# AKT1 (RAC-alpha serine/threonine-protein kinase) in Homo sapiens (entries 1 to 217 of 651)

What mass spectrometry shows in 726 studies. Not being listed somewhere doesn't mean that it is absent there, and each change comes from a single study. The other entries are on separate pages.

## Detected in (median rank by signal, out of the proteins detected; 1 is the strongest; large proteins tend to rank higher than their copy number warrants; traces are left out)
brain organoids (Homo sapiens with Oropouche virus) | #760 of 5200 (1 study)
nasal mucosa | #720 of 4000 (1 study)
BJ fibroblasts | #590 of 2500 (1 study)
kidney tubular epithelial cells | #1100 of 9200 (1 study)
LM2 cells | #1000 of 7400 (1 study)
foreskin fibroblasts | #1100 of 7200 (1 study)
MCF7 and T47D cells | #1300 of 7400 (1 study)
mesangial cells | #1200 of 6800 (1 study)
anterior lens capsule | #1100 of 5500 (1 study)
MRC-5 cells | #1200 of 5900 (1 study)
GSC456 glioblastoma stem cells | #1300 of 7000 (1 study)
dental pulp stem cells | #1000 of 4400 (1 study)
endothelial cells | #1000 of 4300 (1 study)
Ewing sarcoma cells | #1400 of 7300 (1 study)
MRC-5 cells (Homo sapiens with Simian adenovirus Y25 with Severe acute respiratory syndrome coronavirus 2) | #1200 of 5900 (1 study)
BxPC-3 cells | #960 of 3400 (2 studies)
OECM-1 cells | #1400 of 6700 (1 study)
synovial membrane | #1400 of 7000 (1 study)
HFFF2 cells | #1400 of 6700 (1 study)
Merkel cell carcinoma xenograft tumor (Homo sapiens with Mus musculus) | #1800 of 11000 (1 study)
CHME3 cells | #1100 of 3800 (1 study)
blood outgrowth endothelial cells | #1600 of 8300 (1 study)
QH cells | #1100 of 3500 (1 study)
cardiac endothelial cells | #1700 of 8400 (1 study)
midbrain organoids | #1500 of 6300 (1 study)
TIG-3 cells | #1500 of 6700 (1 study)
lung endothelial cells | #1800 of 8500 (1 study)
liver endothelial cells | #1800 of 8400 (1 study)
brain endothelial cells | #1800 of 8500 (1 study)
Ishikawa cells | #1400 of 5400 (2 studies, 1300 to 1500)
kidney endothelial cells | #1800 of 8500 (1 study)
lentoid bodies | #1900 of 8700 (1 study)
articular chondrocytes | #1700 of 7200 (1 study)
dermal microvascular endothelial cells | #1600 of 6500 (1 study)
iPSC-derived astrocytes (Homo sapiens with JC polyomavirus) | #1800 of 7600 (1 study)
EA.hy926 cells | #1800 of 7900 (2 studies, 170 to 3400)
meibomian gland carcinoma cells | #1300 of 3800 (1 study)
myoblasts | #1200 of 3400 (1 study)
NCI-H929 cells | #1900 of 8500 (1 study)
HLE-B3 cells | #1400 of 4600 (1 study)
endothelial colony forming cells | #1900 of 8300 (1 study)
osteoblasts | #1800 of 7100 (1 study)
2-cell embryo | #1700 of 6100 (1 study)
LPS141 cells | #1800 of 6600 (1 study)
myoblasts (Homo sapiens with Zika virus) | #1200 of 3300 (1 study)
aortic endothelial cells | #1700 of 6100 (2 studies, 1600 to 1800)
blood platelets | #1300 of 3700 (2 studies, 690 to 2000)
A673 cells | #1800 of 6300 (1 study)
pancreatic tumor | #2000 of 8200 (2 studies, 2000 to 2100)
iPSC-derived neural cells | #2000 of 8300 (1 study)
Hs 578T cells | #1700 of 5500 (1 study)
valve interstitial cells | #1900 of 7600 (1 study)
WM239A cells | #1900 of 7200 (1 study)
tear fluid | #1300 of 3100 (3 studies, 960 to 2000)
coronary artery smooth muscle cells | #1400 of 4000 (1 study)
HUVEC | #1800 of 6500 (5 studies, 1600 to 3100)
iPSC-derived neuronal cells | #2000 of 7600 (1 study)
MUTZ-3 cells | #1500 of 4200 (1 study)
mammary epithelial and breast cancer cell lines | #1500 of 4300 (1 study)
iPSC-derived dopaminergic neurons | #2100 of 8800 (1 study)
lymphoma cell lines | #2200 of 9100 (1 study)
induced neurons | #2000 of 7600 (3 studies, 1600 to 2400)
MCF-7 cells | #1600 of 4800 (28 studies, middle half 1300 to 2300)
iPSC-derived microglia | #1900 of 6700 (2 studies, 1200 to 2600)
iPSC-derived cardioids | #1600 of 4600 (1 study)
MAST109 cells | #2200 of 8700 (1 study)
SaOS-2 cells | #2000 of 7000 (1 study)
skin tumor | #1900 of 6500 (1 study)
SEM cells | #2200 of 8100 (1 study)
Mast97 cells | #2300 of 8700 (1 study)
iPSC-derived myoblasts | #1800 of 5700 (1 study)
H1792 cells | #1300 of 2900 (1 study)
low-grade serous ovarian carcinoma cell lines | #1800 of 5500 (1 study)
prostate cancer organoids | #2100 of 7100 (1 study)
bronchial epithelial cells | #1800 of 5500 (1 study)
KCNR cells | #2300 of 8700 (1 study)
bronchial epithelial cells (Homo sapiens with Severe acute respiratory syndrome-related coronavirus) | #1800 of 5400 (1 study)
PNT1A cells | #1800 of 5300 (1 study)
cerebral organoids | #2200 of 7200 (4 studies, 1500 to 3000)
bronchial epithelial cells (Homo sapiens with Severe acute respiratory syndrome coronavirus 2) | #1900 of 5400 (1 study)
bone marrow mesenchymal stem cells | #1900 of 5500 (2 studies, 1800 to 2000)
vertebra bone marrow | #1900 of 5400 (1 study)
left ventricle myocardium | #1300 of 2700 (1 study)
peripheral blood leukocytes | #1700 of 4100 (1 study)
breast | #2000 of 5900 (3 studies, 1800 to 3800)
WI-38 cells | #1300 of 2500 (1 study)
ARPE-19 cells | #2100 of 6600 (2 studies, 1800 to 2500)
BJ-5ta cells | #2100 of 6400 (1 study)
osteosarcoma cells | #2200 of 7100 (1 study)
cortical organoids | #1800 of 4900 (4 studies, 1500 to 2400)
bone marrow mesenchymal stromal cells | #2000 of 5800 (1 study)
pancreatic stroma | #2000 of 5300 (1 study)
SGBS preadipocytes | #1400 of 2600 (1 study)
22Rv1 cells | #2100 of 6000 (5 studies, 1500 to 3300)
SNU-387 cells | #2200 of 6300 (2 studies, 460 to 3800)
SH-SY5Y cells | #2400 of 7500 (13 studies, middle half 2000 to 2800)
blastocyst | #2100 of 5800 (1 study)
JJN-3 cells | #2500 of 8400 (1 study)
double-positive cells | #2100 of 5800 (1 study)
synovial fibroblasts | #2100 of 6000 (1 study)
RD cells (Homo sapiens with Enterovirus A71) | #1400 of 2600 (1 study)
coronary artery endothelial cells | #1900 of 4800 (1 study)
NCI-H1650 cells | #1600 of 3300 (1 study)
peripheral blood mononuclear cells | #2200 of 6300 (3 studies, 2000 to 3600)
carotid atherosclerotic plaque | #1800 of 4400 (1 study)
metastatic pancreatic ductal adenocarcinoma tumor | #2300 of 7000 (1 study)
colon | #1900 of 4600 (2 studies, 1100 to 2600)
breast tumor | #2300 of 6700 (1 study)
iPSC-derived macrophages | #2000 of 5300 (3 studies, 1800 to 2900)
MEL202 R625G-DEG cells | #2500 of 7900 (1 study)
SiHa cells (Homo sapiens with Human papillomavirus type 16) | #1700 of 3900 (1 study)
C-28/I2 cells | #1700 of 3800 (1 study)
MOLT-4 cells | #2200 of 6100 (1 study)
WaGa cells (Homo sapiens with Merkel cell polyomavirus) | #1800 of 4200 (1 study)
glioma stem cells | #2400 of 7000 (3 studies, 1400 to 3300)
nasal epithelium ALI culture (Homo sapiens with Severe acute respiratory syndrome coronavirus 2) | #1900 of 4300 (1 study)
skin organoid epidermis | #2400 of 7100 (1 study)
nasal epithelium ALI culture | #1900 of 4300 (1 study)
iPSC-derived neurons | #2400 of 6900 (5 studies, 1500 to 3700)
mature monocyte-derived dendritic cells (Homo sapiens with human herpesvirus 2) | #1800 of 3800 (1 study)
THP-1 macrophages (Homo sapiens with Vaccinia virus) | #2500 of 7200 (1 study)
dermal fibroblasts | #2200 of 5800 (6 studies, 1400 to 4100)
fibroblasts (Homo sapiens with Murine respirovirus) | #2500 of 7300 (1 study)
neurons | #2200 of 5800 (1 study)
HPNE cells | #2000 of 4900 (1 study)
lung | #2500 of 7300 (4 studies, 1500 to 3400)
appendix | #1300 of 2000 (1 study)
giant cell tumor of bone cells | #2500 of 7000 (1 study)
germinal vesicle oocytes | #2300 of 6000 (1 study)
mesenchymal stem cells | #2300 of 6300 (3 studies, 1600 to 3000)
monocyte-derived mature dendritic cells | #1800 of 3900 (1 study)
exocrine pancreas parenchyma | #2300 of 5900 (1 study)
skin fibroblasts | #2000 of 4500 (5 studies, 1600 to 2300)
hTERT RPE-1 cells | #2600 of 7800 (2 studies, 2200 to 3100)
THP-1 cells (Homo sapiens with Semliki Forest virus) | #2100 of 4900 (1 study)
mature monocyte-derived dendritic cells | #1800 of 3800 (1 study)
tumor pericytes | #2200 of 5600 (1 study)
BT-549 cells | #2500 of 7000 (3 studies, 1900 to 2700)
H1299 cells | #2600 of 7300 (3 studies, 1600 to 3100)
MCF7-TR cells | #1700 of 3100 (1 study)
CD4+CCR6+ T cells | #2200 of 5000 (1 study)
HFF-1 cells (Homo sapiens with Human betaherpesvirus 5) | #2200 of 5100 (1 study)
esophagus | #2300 of 5800 (3 studies, 1200 to 3800)
umbilical vein endothelial cells | #2400 of 5900 (3 studies, 2100 to 2700)
memory T cells | #2300 of 5500 (1 study)
LNCaP AI cells | #2500 of 6700 (1 study)
fibroblasts | #2600 of 6800 (5 studies, 1200 to 3500)
fibroblasts (Homo sapiens with Human betaherpesvirus 5) | #2600 of 6900 (1 study)
iPSC-derived astrocytes | #2600 of 6800 (4 studies, 1500 to 3500)
SW480 cells | #2800 of 8200 (4 studies, 1900 to 3800)
skeletal muscle myotubes | #1800 of 3400 (2 studies, 1500 to 2100)
LS1034 cells | #2800 of 7900 (1 study)
pleura | #2300 of 5500 (1 study)
HFF-1 cells (Homo sapiens with Monkeypox virus) | #1700 of 3000 (1 study)
myocardium | #2400 of 6000 (1 study)
BT-474 cells | #2400 of 5800 (4 studies, 1500 to 3300)
thymus | #1800 of 3100 (1 study)
NCI-H1568 cells | #2700 of 7200 (1 study)
iPSC-derived cortical neurons | #2300 of 5500 (2 studies, 1500 to 3200)
PeTa cells | #1900 of 3700 (1 study)
T24 cells | #2800 of 7700 (2 studies, 2500 to 3200)
HaCaT cells (Homo sapiens with Human alphaherpesvirus 1) | #2600 of 6600 (1 study)
SK-N-BE(2)-C cells | #2200 of 4700 (1 study)
A549-hACE2 cells (Homo sapiens with Severe acute respiratory syndrome coronavirus 2) | #2600 of 6700 (1 study)
BE(2)-C cells | #2400 of 5400 (2 studies, 2000 to 2700)
monocyte-derived mature dendritic cells (Homo sapiens with Human alphaherpesvirus 1) | #2000 of 3900 (1 study)
MDA-MB-231 cells | #2500 of 5900 (19 studies, middle half 1900 to 3000)
A549-hACE2 cells | #2600 of 6700 (1 study)
femoral artery | #1900 of 3600 (1 study)
THP-1 macrophages | #2300 of 5200 (6 studies, 2100 to 3800)
MV4-11 cells | #2600 of 6700 (5 studies, 2200 to 2900)
monocytes | #1700 of 2800 (1 study)
1BR3-hTERT cells | #2800 of 7400 (1 study)
luminal progenitor cells | #2500 of 5800 (1 study)
prostate cancer cells | #3000 of 8400 (2 studies, 1200 to 4800)
GP2d cells | #2600 of 6200 (1 study)
adrenal gland | #2600 of 6300 (3 studies, 2000 to 4300)
HFFF-TERT fibroblasts | #2700 of 6900 (2 studies, 2200 to 3300)
dermal lymphatic endothelial cells | #2200 of 4600 (1 study)
HFF-1 cells | #2200 of 4700 (4 studies, 2000 to 2800)
HK-2 cells (Homo sapiens with Severe acute respiratory syndrome coronavirus 2) | #2200 of 4300 (1 study)
iPSC-derived midbrain dopaminergic neurons | #2700 of 6800 (2 studies, 2000 to 3400)
cardiac fibroblasts | #1900 of 3200 (2 studies, 1600 to 2100)
placenta barrier model | #2800 of 7000 (1 study)
HFFF-TERT fibroblasts (Homo sapiens with Vaccinia virus) | #2700 of 6900 (2 studies, 2100 to 3400)
iPSC-derived endothelial cells | #2700 of 6700 (1 study)
CD8+ CAR-T cells | #2600 of 6400 (1 study)
NCI-H1975 cells | #3000 of 7900 (1 study)
BT40 cells | #2300 of 4600 (1 study)
T47D cells | #2500 of 5600 (5 studies, 1900 to 3800)
melanoma | #2900 of 7400 (2 studies, 1900 to 3900)
HCT-15 cells | #2600 of 5900 (2 studies, 2400 to 2800)
SW620 cells | #2900 of 7200 (2 studies, 2500 to 3200)
ovarian clear cell carcinoma cells | #2600 of 6100 (1 study)
MelJuSo cells | #2700 of 6700 (1 study)
liver sinusoidal endothelial cells | #2800 of 6800 (1 study)
blood neutrophils | #2200 of 4300 (5 studies, 380 to 2900)
monocyte-derived macrophages | #2600 of 5700 (4 studies, 2400 to 3200)
colon mucosa | #2400 of 4900 (1 study)
parietal cortex | #2100 of 3700 (1 study)
bone marrow mesenchymal progenitor cells | #2000 of 3500 (1 study)
cartilage chondrocytes | #1900 of 3100 (1 study)
leukemic stem/progenitor cells | #3000 of 7800 (1 study)
LX-2 cells | #2900 of 7300 (2 studies, 2600 to 3200)
HPAF-II cells | #2400 of 4900 (1 study)
neutrophils | #2400 of 5000 (1 study)
SK-MEL-147 cells | #3000 of 8000 (1 study)
SK-N-SH cells (Homo sapiens with Japanese encephalitis virus) | #1900 of 3200 (1 study)
monocyte-derived mature dendritic cells (Homo sapiens with Human alphaherpesvirus 2) | #2100 of 3900 (1 study)
pancreatic cancer cells | #2900 of 7000 (2 studies, 2800 to 2900)
iPSC-derived midbrain progenitor cells | #2800 of 6700 (1 study)
urothelial tumoroids | #2100 of 3800 (1 study)
RKO cells | #2900 of 7000 (5 studies, 2400 to 5100)
diffuse intrinsic pontine glioma cells | #2200 of 4100 (1 study)
heart left ventricle | #2800 of 6800 (2 studies, 2400 to 3200)
DAOY cells | #2600 of 5900 (2 studies, 2000 to 3200)
monocytes (Homo sapiens with Zika virus) | #1800 of 2800 (1 study)